Title: Proteins in exosomes released by human 5637 bladder cancer cells (1 to 388 of 1941)

Extracellular vesicles were isolated from the culture medium of 5637, a human bladder carcinoma cell line of epithelial character, by sequential centrifugation ending in a washed 120,000 × g pellet. The culture medium contained fetal bovine serum depleted of its own vesicles. Vesicle proteins were digested and quantified by label-free mass spectrometry.

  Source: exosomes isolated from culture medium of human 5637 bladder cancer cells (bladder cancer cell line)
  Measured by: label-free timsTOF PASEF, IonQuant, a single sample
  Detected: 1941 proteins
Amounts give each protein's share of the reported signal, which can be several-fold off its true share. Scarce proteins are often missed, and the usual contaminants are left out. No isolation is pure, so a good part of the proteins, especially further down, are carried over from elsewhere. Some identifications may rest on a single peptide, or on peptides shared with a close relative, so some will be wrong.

1. FN1 Fibronectin; 3.2%
2. ACTB Actin, cytoplasmic 1; 2.2%
3. ACT; 1.7%
4. ANXA2 Annexin A2; 1.7%
5. ACTBL2 Beta-actin-like protein 2; 0.99%
6. H4-16; 0.8%
7. UBC Polyubiquitin-C; 0.79%
8. MYH9 Myosin-9; 0.74%
9. TUBA4A Tubulin alpha-4A chain; 0.73%
10. TUBA1B Tubulin alpha-1B chain; 0.7%
11. MYH10 Myosin-10; 0.64%
12. HSP90AB1 Heat shock protein HSP 90-beta; 0.63%
13. HSP90AA1 Heat shock protein HSP 90-alpha; 0.63%
14. KRT19 Keratin, type I cytoskeletal 19; 0.62%
15. KRT8 Keratin, type II cytoskeletal 8; 0.61%
16. H2BC12 Histone H2B type 1-K; 0.6%
17. H2BC11 Histone H2B type 1-J; 0.59%
18. S100A10 Protein S100-A10; 0.53%
19. GAPDH Glyceraldehyde-3-phosphate dehydrogenase; 0.52%
20. HSPA8 Heat shock cognate 71 kDa protein; 0.51%
21. EEF1A1 Elongation factor 1-alpha 1; 0.51%
22. EEF1A2 Elongation factor 1-alpha 2; 0.51%
23. TUBB Tubulin beta chain; 0.48%
24. PSMD2 26S proteasome non-ATPase regulatory subunit 2; 0.48%
25. HSPA2 Heat shock-related 70 kDa protein 2; 0.47%
26. CFL1 Cofilin-1; 0.46%
27. TUBB1 Tubulin beta-1 chain; 0.45%
28. SLC3A2 Amino acid transporter heavy chain SLC3A2; 0.45%
29. KRT18 Keratin, type I cytoskeletal 18; 0.43%
30. TUBB2A Tubulin beta-2A chain; 0.43%
31. MARCKS Myristoylated alanine-rich C-kinase substrate; 0.43%
32. TUBB4B Tubulin beta-4B chain; 0.41%
33. TUBB3 Tubulin beta-3 chain; 0.41%
34. TUBB6 Tubulin beta-6 chain; 0.4%
35. GCN1 Stalled ribosome sensor GCN1; 0.4%
36. PTI-1; 0.4%
37. ENO1 Alpha-enolase; 0.39%
38. KRT7 Keratin, type II cytoskeletal 7; 0.39%
39. ANXA1 Annexin A1; 0.39%
40. CALM1 Calmodulin-1; 0.36%
41. YWHAZ 14-3-3 protein zeta/delta; 0.36%
42. HSPA5 Endoplasmic reticulum chaperone BiP; 0.35%
43. STRAP Serine-threonine kinase receptor-associated protein; 0.35%
44. PKM2; 0.34%
45. PKM Pyruvate kinase PKM; 0.34%
46. ATP1A1 Sodium/potassium-transporting ATPase subunit alpha-1; 0.34%
47. HSP90AB4P Putative heat shock protein HSP 90-beta 4; 0.33%
48. TFRC Transferrin receptor protein 1; 0.32%
49. SLC7A5 Large neutral amino acids transporter small subunit 1; 0.32%
50. ITGB1 Integrin beta-1; 0.31%
51. RAP1B Ras-related protein Rap-1b; 0.31%
52. RAB1A Ras-related protein Rab-1A; 0.3%
53. GNAI2 Guanine nucleotide-binding protein G(i) subunit alpha-2; 0.3%
54. HSPA1A Heat shock 70 kDa protein 1A; 0.29%
55. THBS1 Thrombospondin-1; 0.28%
56. RAB8A Ras-related protein Rab-8A; 0.27%
57. HMGB1 High mobility group protein B1; 0.27%
58. YWHAQ 14-3-3 protein theta; 0.27%
59. YWHAE 14-3-3 protein epsilon; 0.27%
60. PPIA Peptidyl-prolyl cis-trans isomerase A; 0.27%
61. ANXA5 Annexin A5; 0.27%
62. TPP1 Tripeptidyl-peptidase 1; 0.27%
63. EZR Ezrin; 0.26%
64. RDX Radixin; 0.26%
65. RAB10 Ras-related protein Rab-10; 0.26%
66. STOM Stomatin; 0.26%
67. VIM Vimentin; 0.25%
68. YES1 Tyrosine-protein kinase Yes; 0.25%
69. YWHAG 14-3-3 protein gamma; 0.25%
70. ITGA6 Integrin alpha-6; 0.25%
71. RAB8B Ras-related protein Rab-8B; 0.24%
72. GNAI3 Guanine nucleotide-binding protein G(i) subunit alpha-3; 0.24%
73. YWHAB 14-3-3 protein beta/alpha; 0.24%
74. FOXK1 Forkhead box protein K1; 0.23%
75. GNB1 Guanine nucleotide-binding protein G(I)/G(S)/G(T) subunit beta-1; 0.23%
76. RAP1A Ras-related protein Rap-1A; 0.23%
77. ACTN1 Alpha-actinin-1; 0.23%
78. ACTN4 Alpha-actinin-4; 0.23%
79. S100A11 Protein S100-A11; 0.23%
80. GNAI1 Guanine nucleotide-binding protein G(i) subunit alpha-1; 0.23%
81. GPX3 Glutathione peroxidase 3; 0.22%
82. SDCBP Syntenin-1; 0.22%
83. SLC2A1 Solute carrier family 2, facilitated glucose transporter member 1; 0.22%
84. BSG Basigin; 0.22%
85. GNAS; 0.22%
86. ITGB3 Integrin beta-3; 0.21%
87. ITGA2 Integrin alpha-2; 0.21%
88. LDHA L-lactate dehydrogenase A chain; 0.2%
89. CD44 CD44 antigen; 0.2%
90. PCBP2 Poly(rC)-binding protein 2; 0.2%
91. COL4A2 Collagen alpha-2(IV) chain; 0.2%
92. BASP1 Brain acid soluble protein 1; 0.2%
93. CLTC Clathrin heavy chain 1; 0.2%
94. RAB11B Ras-related protein Rab-11B; 0.19%
95. ENO3 Beta-enolase; 0.19%
96. PFN1 Profilin-1; 0.19%
97. GNB4 Guanine nucleotide-binding protein subunit beta-4; 0.19%
98. RAB14 Ras-related protein Rab-14; 0.19%
99. YWHAH 14-3-3 protein eta; 0.19%
100. PCBP1 Poly(rC)-binding protein 1; 0.19%
101. SFN 14-3-3 protein sigma; 0.18%
102. EPHA2 Ephrin type-A receptor 2; 0.18%
103. TACSTD2 Tumor-associated calcium signal transducer 2; 0.18%
104. PDCD6IP Programmed cell death 6-interacting protein; 0.18%
105. ENO2 Gamma-enolase; 0.18%
106. DYNC1H1 Cytoplasmic dynein 1 heavy chain 1; 0.18%
107. SLC16A3 Monocarboxylate transporter 4; 0.18%
108. NT5E 5'-nucleotidase; 0.17%
109. ATP1B3 Sodium/potassium-transporting ATPase subunit beta-3; 0.17%
110. SLC1A5 Neutral amino acid transporter B(0); 0.17%
111. TMSB4X Thymosin beta-4; 0.17%
112. ARF3 ADP-ribosylation factor 3; 0.17%
113. CANX Calnexin; 0.17%
114. PPIB Peptidyl-prolyl cis-trans isomerase B; 0.17%
115. ATP2B4 Plasma membrane calcium-transporting ATPase 4; 0.16%
116. ATP1B1 Sodium/potassium-transporting ATPase subunit beta-1; 0.16%
117. LDHB L-lactate dehydrogenase B chain; 0.16%
118. MME Neprilysin; 0.16%
119. ITGA3 Integrin alpha-3; 0.16%
120. PRDX1 Peroxiredoxin-1; 0.16%
121. HSP90B1 Endoplasmin; 0.16%
122. TPI1 Triosephosphate isomerase; 0.16%
123. NPM1 Nucleophosmin; 0.16%
124. RAB13 Ras-related protein Rab-13; 0.16%
125. CARS1 Cysteine--tRNA ligase, cytoplasmic; 0.16%
126. GPRC5A Retinoic acid-induced protein 3; 0.15%
127. EGFR Epidermal growth factor receptor; 0.15%
128. RAB35 Ras-related protein Rab-35; 0.15%
129. H1-4 Histone H1.4; 0.15%
130. PAICS Bifunctional phosphoribosylaminoimidazole carboxylase/phosphoribosylaminoimidazole succinocarboxamide synthetase; 0.15%
131. RAB7A Ras-related protein Rab-7a; 0.15%
132. CD81 CD81 antigen; 0.15%
133. NME1 Nucleoside diphosphate kinase A; 0.15%
134. NME1-NME2; 0.15%
135. MYL12B Myosin regulatory light chain 12B; 0.15%
136. ECM1 Extracellular matrix protein 1; 0.15%
137. ALDOA Fructose-bisphosphate aldolase A; 0.15%
138. GSTP1 Glutathione S-transferase P; 0.15%
139. EHD3 EH domain-containing protein 3; 0.14%
140. CFL2 Cofilin-2; 0.14%
141. SPP2 Secreted phosphoprotein 24; 0.14%
142. TGM2 Protein-glutamine gamma-glutamyltransferase 2; 0.14%
143. ARF5 ADP-ribosylation factor 5; 0.14%
144. RPLP2 Large ribosomal subunit protein P2; 0.14%
145. NSUN2 RNA cytosine C(5)-methyltransferase NSUN2; 0.13%
146. H1-2 Histone H1.2; 0.13%
147. S100A9 Protein S100-A9; 0.13%
148. PTMA Prothymosin alpha; 0.13%
149. EEF2 Elongation factor 2; 0.13%
150. APOE Apolipoprotein E; 0.13%
151. MARCKSL1 MARCKS-related protein; 0.13%
152. PGK1 Phosphoglycerate kinase 1; 0.13%
153. RPL4 Large ribosomal subunit protein uL4; 0.13%
154. TXN Thioredoxin; 0.13%
155. MYO1E Unconventional myosin-Ie; 0.13%
156. H1-3 Histone H1.3; 0.13%
157. AHCY Adenosylhomocysteinase; 0.13%
158. EHD1 EH domain-containing protein 1; 0.13%
159. FLNA Filamin-A; 0.13%
160. ACLY ATP-citrate synthase; 0.12%
161. ETFA Electron transfer flavoprotein subunit alpha, mitochondrial; 0.12%
162. SND1 Staphylococcal nuclease domain-containing protein 1; 0.12%
163. S100A2 Protein S100-A2; 0.12%
164. RAB4A Ras-related protein Rab-4A; 0.12%
165. ATP2B1 Plasma membrane calcium-transporting ATPase 1; 0.12%
166. HDAC1 Histone deacetylase 1; 0.12%
167. CLIC1 Chloride intracellular channel protein 1; 0.12%
168. RAB3D Ras-related protein Rab-3D; 0.12%
169. RPS2 Small ribosomal subunit protein uS5; 0.12%
170. RUVBL2 RuvB-like 2; 0.12%
171. FERMT3 Fermitin family homolog 3; 0.12%
172. ATP5F1B ATP synthase F(1) complex subunit beta, mitochondrial; 0.12%
173. RAB5A Ras-related protein Rab-5A; 0.12%
174. CP Ceruloplasmin; 0.12%
175. DNAJA1 DnaJ homolog subfamily A member 1; 0.12%
176. FLNB Filamin-B; 0.12%
177. SRSF1 Serine/arginine-rich splicing factor 1; 0.11%
178. EPCAM Epithelial cell adhesion molecule; 0.11%
179. RAB12 Ras-related protein Rab-12; 0.11%
180. ANXA11 Annexin A11; 0.11%
181. SRSF7 Serine/arginine-rich splicing factor 7; 0.11%
182. RAB5C Ras-related protein Rab-5C; 0.11%
183. HLA-B HLA class I histocompatibility antigen, B alpha chain; 0.11%
184. ARF4 ADP-ribosylation factor 4; 0.11%
185. ALDH1A3 Retinaldehyde dehydrogenase 3; 0.11%
186. SLC25A5 ADP/ATP translocase 2; 0.11%
187. NPEPPS Puromycin-sensitive aminopeptidase; 0.11%
188. RPS8 Small ribosomal subunit protein eS8; 0.11%
189. RPS16 Small ribosomal subunit protein uS9; 0.11%
190. HMGB2 High mobility group protein B2; 0.11%
191. CD9 CD9 antigen; 0.11%
192. PABPC1 Polyadenylate-binding protein 1; 0.11%
193. ABR Active breakpoint cluster region-related protein; 0.11%
194. RARS1 Arginine--tRNA ligase, cytoplasmic; 0.11%
195. YARS1 Tyrosine--tRNA ligase, cytoplasmic; 0.11%
196. SET Protein SET; 0.1%
197. ITGA2B Integrin alpha-IIb; 0.1%
198. MFGE8 Lactadherin; 0.1%
199. TAGLN2 Transgelin-2; 0.1%
200. NIBAN1 Protein Niban 1; 0.1%
201. PABPC4 Polyadenylate-binding protein 4; 0.1%
202. ANXA3 Annexin A3; 0.1%
203. JUP Junction plakoglobin; 0.1%
204. RAC2 Ras-related C3 botulinum toxin substrate 2; 0.099%
205. PRDX6 Peroxiredoxin-6; 0.099%
206. SERPINB2 Plasminogen activator inhibitor 2; 0.098%
207. TOM1L1 TOM1-like protein 1; 0.097%
208. NAP1L1 Nucleosome assembly protein 1-like 1; 0.097%
209. SDC4 Syndecan-4; 0.097%
210. HNRNPU Heterogeneous nuclear ribonucleoprotein U; 0.097%
211. ALDOC Fructose-bisphosphate aldolase C; 0.097%
212. TMSB10 Thymosin beta-10; 0.096%
213. IQGAP1 Ras GTPase-activating-like protein IQGAP1; 0.094%
214. WNK1 Serine/threonine-protein kinase WNK1; 0.094%
215. TMED10 Transmembrane emp24 domain-containing protein 10; 0.094%
216. EEF1G Elongation factor 1-gamma; 0.093%
217. SRSF3 Serine/arginine-rich splicing factor 3; 0.093%
218. RPS9 Small ribosomal subunit protein uS4; 0.093%
219. RPS3 Small ribosomal subunit protein uS3; 0.093%
220. PODXL Podocalyxin; 0.093%
221. NONO Non-POU domain-containing octamer-binding protein; 0.093%
222. PLEC Plectin; 0.092%
223. ANP32B Acidic leucine-rich nuclear phosphoprotein 32 family member B; 0.092%
224. SYPL1 Synaptophysin-like protein 1; 0.092%
225. LCP1 Plastin-2; 0.092%
226. SERPINE2 Glia-derived nexin; 0.091%
227. ARF6 ADP-ribosylation factor 6; 0.091%
228. FDPS Farnesyl pyrophosphate synthase; 0.09%
229. EIF4A1 Eukaryotic initiation factor 4A-I; 0.09%
230. FSCN1 Fascin; 0.09%
231. FGL1 Fibrinogen-like protein 1; 0.09%
232. ANP32A Acidic leucine-rich nuclear phosphoprotein 32 family member A; 0.089%
233. RPS6 Small ribosomal subunit protein eS6; 0.089%
234. OK/KNS-cl.6; 0.088%
235. PRDX2 Peroxiredoxin-2; 0.088%
236. PLS3 Plastin-3; 0.087%
237. RAN GTP-binding nuclear protein Ran; 0.087%
238. RPL18 Large ribosomal subunit protein eL18; 0.087%
239. RAB5B Ras-related protein Rab-5B; 0.087%
240. CLEC3B Tetranectin; 0.087%
241. CD63 CD63 antigen; 0.087%
242. CAV1 Caveolin-1; 0.087%
243. AGRN Agrin; 0.085%
244. SRSF2 Serine/arginine-rich splicing factor 2; 0.085%
245. CD82 CD82 antigen; 0.084%
246. LAMB1 Laminin subunit beta-1; 0.084%
247. VCL Vinculin; 0.083%
248. RPS4X Small ribosomal subunit protein eS4, X isoform; 0.083%
249. NRAS GTPase NRas; 0.083%
250. RPLP0 Large ribosomal subunit protein uL10; 0.083%
251. CNP 2',3'-cyclic-nucleotide 3'-phosphodiesterase; 0.082%
252. NACA; 0.082%
253. RHOA Transforming protein RhoA; 0.081%
254. GP1BB Platelet glycoprotein Ib beta chain; 0.081%
255. CCT3 T-complex protein 1 subunit gamma; 0.08%
256. RPSA Small ribosomal subunit protein uS2; 0.08%
257. CPNE3 Copine-3; 0.08%
258. ARHGDIA Rho GDP-dissociation inhibitor 1; 0.078%
259. XRN2 5'-3' exoribonuclease 2; 0.077%
260. PGRMC1 Membrane-associated progesterone receptor component 1; 0.077%
261. LAMC2 Laminin subunit gamma-2; 0.076%
262. LAMP1 Lysosome-associated membrane glycoprotein 1; 0.076%
263. GLIPR2 Golgi-associated plant pathogenesis-related protein 1; 0.076%
264. EIF4A2 Eukaryotic initiation factor 4A-II; 0.075%
265. PNP Purine nucleoside phosphorylase; 0.075%
266. NCL Nucleolin; 0.075%
267. SEPTIN7 Septin-7; 0.075%
268. CCT4 T-complex protein 1 subunit delta; 0.074%
269. ILK Scaffold protein ILK; 0.074%
270. DLG1 Disks large homolog 1; 0.073%
271. EPPK1 Epiplakin; 0.073%
272. RPL7A Large ribosomal subunit protein eL8; 0.073%
273. SRSF5 Serine/arginine-rich splicing factor 5; 0.073%
274. EHD4 EH domain-containing protein 4; 0.073%
275. PDIA3 Protein disulfide-isomerase A3; 0.073%
276. CKM Creatine kinase M-type; 0.073%
277. RPL5 Large ribosomal subunit protein uL18; 0.073%
278. CLIC4 Chloride intracellular channel protein 4; 0.073%
279. FBLN1 Fibulin-1; 0.072%
280. RBP1 Retinol-binding protein 1; 0.072%
281. CTNNA1 Catenin alpha-1; 0.072%
282. CCT2 T-complex protein 1 subunit beta; 0.071%
283. SUB1 Activated RNA polymerase II transcriptional coactivator p15; 0.071%
284. SERPINH1 Serpin H1; 0.071%
285. SRI Sorcin; 0.07%
286. GAPD; 0.07%
287. SRSF6 Serine/arginine-rich splicing factor 6; 0.07%
288. PDCD6 Programmed cell death protein 6; 0.07%
289. RPN1 Dolichyl-diphosphooligosaccharide--protein glycosyltransferase subunit 1; 0.07%
290. RPS25 Small ribosomal subunit protein eS25; 0.069%
291. MYO1B Unconventional myosin-Ib; 0.069%
292. ADAM10 Disintegrin and metalloproteinase domain-containing protein 10; 0.069%
293. PPARD Peroxisome proliferator-activated receptor delta; 0.069%
294. RACK1 Small ribosomal subunit protein RACK1; 0.068%
295. RTN4 Reticulon-4; 0.068%
296. CDK1 Cyclin-dependent kinase 1; 0.068%
297. SLC38A2 Sodium-coupled neutral amino acid symporter 2; 0.068%
298. PGAM1 Phosphoglycerate mutase 1; 0.068%
299. MYO1C Unconventional myosin-Ic; 0.068%
300. HNRNPL Heterogeneous nuclear ribonucleoprotein L; 0.067%
301. GDI2 Rab GDP dissociation inhibitor beta; 0.067%
302. HIP1 Huntingtin-interacting protein 1; 0.067%
303. PYGL Glycogen phosphorylase, liver form; 0.067%
304. VDAC1 Non-selective voltage-gated ion channel VDAC1; 0.067%
305. VAMP3 Vesicle-associated membrane protein 3; 0.067%
306. CTNND1 Catenin delta-1; 0.067%
307. PHGDH D-3-phosphoglycerate dehydrogenase; 0.066%
308. HSPG2 Basement membrane-specific heparan sulfate proteoglycan core protein; 0.066%
309. EHD2 EH domain-containing protein 2; 0.066%
310. KRAS GTPase KRas; 0.065%
311. CTNNA2 Catenin alpha-2; 0.065%
312. HNRNPD Heterogeneous nuclear ribonucleoprotein D0; 0.065%
313. LAMA5 Laminin subunit alpha-5; 0.065%
314. PLS1 Plastin-1; 0.065%
315. ESYT1 Extended synaptotagmin-1; 0.065%
316. CD151 CD151 antigen; 0.065%
317. RPL10A Large ribosomal subunit protein uL1; 0.064%
318. CAPG Macrophage-capping protein; 0.064%
319. UBR4 E3 ubiquitin-protein ligase UBR4; 0.064%
320. RALB Ras-related protein Ral-B; 0.064%
321. DNAJC13 DnaJ homolog subfamily C member 13; 0.064%
322. CCT5 T-complex protein 1 subunit epsilon; 0.064%
323. RPS3A Small ribosomal subunit protein eS1; 0.063%
324. LAMC1 Laminin subunit gamma-1; 0.063%
325. ANXA4 Annexin A4; 0.063%
326. LSR Lipolysis-stimulated lipoprotein receptor; 0.063%
327. HRAS GTPase HRas; 0.063%
328. RALA Ras-related protein Ral-A; 0.063%
329. SRSF4 Serine/arginine-rich splicing factor 4; 0.063%
330. RHOG Rho-related GTP-binding protein RhoG; 0.063%
331. LMNA Prelamin-A/C; 0.063%
332. CLDN1 Claudin-1; 0.063%
333. PGAM4 Probable phosphoglycerate mutase 4; 0.062%
334. SPTAN1 Spectrin alpha chain, non-erythrocytic 1; 0.062%
335. STIP1 Stress-induced-phosphoprotein 1; 0.062%
336. APEH Acylamino-acid-releasing enzyme; 0.062%
337. GPI Glucose-6-phosphate isomerase; 0.061%
338. VCP Transitional endoplasmic reticulum ATPase; 0.061%
339. AP2A2 AP-2 complex subunit alpha-2; 0.061%
340. AP2A1 AP-2 complex subunit alpha-1; 0.061%
341. DSP Desmoplakin; 0.061%
342. RPL11 Large ribosomal subunit protein uL5; 0.061%
343. RPL10 Large ribosomal subunit protein uL16; 0.061%
344. PFKP ATP-dependent 6-phosphofructokinase, platelet type; 0.061%
345. GNA13 Guanine nucleotide-binding protein subunit alpha-13; 0.06%
346. MTHFD1 C-1-tetrahydrofolate synthase, cytoplasmic; 0.06%
347. COL6A1 Collagen alpha-1(VI) chain; 0.06%
348. RPL17 Large ribosomal subunit protein uL22; 0.06%
349. HNRNPA2B1 Heterogeneous nuclear ribonucleoproteins A2/B1; 0.06%
350. STAM Signal transducing adapter molecule 1; 0.06%
351. TPM3 Tropomyosin alpha-3 chain; 0.059%
352. NIT2 Omega-amidase NIT2; 0.059%
353. PTGFRN Prostaglandin F2 receptor negative regulator; 0.059%
354. RPL27A Large ribosomal subunit protein uL15; 0.059%
355. STX7 Syntaxin-7; 0.059%
356. MVP Major vault protein; 0.059%
357. RPL7 Large ribosomal subunit protein uL30; 0.059%
358. M6PR Cation-dependent mannose-6-phosphate receptor; 0.059%
359. CCT7 T-complex protein 1 subunit eta; 0.059%
360. ANXA6 Annexin A6; 0.058%
361. STXBP3 Syntaxin-binding protein 3; 0.058%
362. LRP1 Prolow-density lipoprotein receptor-related protein 1; 0.058%
363. RAB2A Ras-related protein Rab-2A; 0.058%
364. CLDN4 Claudin-4; 0.058%
365. HNRNPM Heterogeneous nuclear ribonucleoprotein M; 0.058%
366. DIRAS2 GTP-binding protein Di-Ras2; 0.058%
367. PPP1CA Serine/threonine-protein phosphatase PP1-alpha catalytic subunit; 0.058%
368. TRIM28 Transcription intermediary factor 1-beta; 0.058%
369. CDK2 Cyclin-dependent kinase 2; 0.057%
370. RRAS2 Ras-related protein R-Ras2; 0.057%
371. LMAN2 Vesicular integral-membrane protein VIP36; 0.057%
372. DDX5 Probable ATP-dependent RNA helicase DDX5; 0.057%
373. MYOF Myoferlin; 0.057%
374. SSRP1 FACT complex subunit SSRP1; 0.056%
375. UBA1 Ubiquitin-like modifier-activating enzyme 1; 0.056%
376. PFDN4 Prefoldin subunit 4; 0.056%
377. F11R Junctional adhesion molecule A; 0.056%
378. CCT8 T-complex protein 1 subunit theta; 0.056%
379. PGAM2 Phosphoglycerate mutase 2; 0.055%
380. VAMP2 Vesicle-associated membrane protein 2; 0.055%
381. RAB21 Ras-related protein Rab-21; 0.055%
382. SLC2A3 Solute carrier family 2, facilitated glucose transporter member 3; 0.055%
383. TGFBI Transforming growth factor-beta-induced protein ig-h3; 0.055%
384. SPTBN1 Spectrin beta chain, non-erythrocytic 1; 0.054%
385. H1-5 Histone H1.5; 0.054%
386. SLC44A1 Choline transporter-like protein 1; 0.054%
387. GNA11 Guanine nucleotide-binding protein subunit alpha-11; 0.054%
388. RRAS Ras-related protein R-Ras; 0.054%

The epithelial keratins 7, 8, 18 and 19 rank high, in keeping with the epithelial origin of these cells, together with non-muscle myosins 9 and 10, annexins, S100-A10 and heat shock proteins typical of vesicle cargo. Histones are also prominent, which can reflect nucleosome material co-pelleting in ultracentrifuged preparations. Fibronectin leads the list, but part of it may derive from bovine serum in the medium.